**Caenorhabditis elegans tkt-1, transketolase**

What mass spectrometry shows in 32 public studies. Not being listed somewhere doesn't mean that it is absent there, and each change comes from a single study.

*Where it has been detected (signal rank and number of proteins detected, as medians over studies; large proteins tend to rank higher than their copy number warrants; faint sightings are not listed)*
  dauer larva; no. 20 of 3100 (1 study)
  larva; no. 33 of 3300 (1 study)
  whole animal; no. 46 of 4700 (4 studies, 13 to 81)
  embryo; no. 39 of 1900 (1 study)
  young adult; no. 52 of 3000 (4 studies, 28 to 120)
  L4 larva; no. 52 of 1700 (1 study)
  whole body; no. 68 of 1500 (8 studies, middle half 28 to 160)
  whole organism; no. 110 of 3800 (7 studies, 48 to 300)
  gonad; no. 110 of 2500 (1 study)
  intestine; no. 130 of 2100 (1 study)
  germline; no. 77 of 720 (1 study)
  whole body (Caenorhabditis elegans with Salmonella enterica); no. 51 of 320 (1 study)
  whole worm; no. 130 of 1400 (1 study)
  adult worm; no. 170 of 2100 (1 study)

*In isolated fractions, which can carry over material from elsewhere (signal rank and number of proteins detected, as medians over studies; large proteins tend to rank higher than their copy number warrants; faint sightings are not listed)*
  whole-animal lysate, insoluble fraction; no. 14 of 2700 (1 study)
  whole-animal lysate, soluble fraction; no. 34 of 4000 (1 study)
  whole animal, insoluble fraction; no. 37 of 3900 (1 study)
  larva, soluble fraction; no. 72 of 790 (1 study)
  whole animal, polysomes; no. 180 of 2900 (1 study)

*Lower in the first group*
  adult day 10 vs adult day 1 [single whole adult Caenorhabditis elegans worms]: 2.3-fold (n=10)
  adult day 10 vs adult day 5 [single whole adult Caenorhabditis elegans worms]: 2-fold (n=10)
  day 6 vs day 0, wild type [insoluble protein aggregates from Caenorhabditis elegans]: 2.3-fold (n=3)
  added Hsp16.2 vs no added chaperone [insoluble fraction of lysate from non-synchronized hsp-17 deletion Caenorhabditis elegans heated at 37 °C]: 2.1-fold (n=4)
  day 5 vs day 1 of adulthood, wild type [whole adult C. elegans worms]: 1.7-fold (n=4)
  day 15 vs day 1 of adulthood, wild type [whole adult C. elegans worms]: 2.7-fold (n=4)
  adult day 12 vs adult day 2, both control RNAi [whole adult Caenorhabditis elegans worms fed E. coli HT115]: 2-fold (n=5)

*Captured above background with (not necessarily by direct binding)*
  GCN-1 pull-down vs N2 control [GFP-Trap pull-downs from Caenorhabditis elegans]: 2-fold (n=3)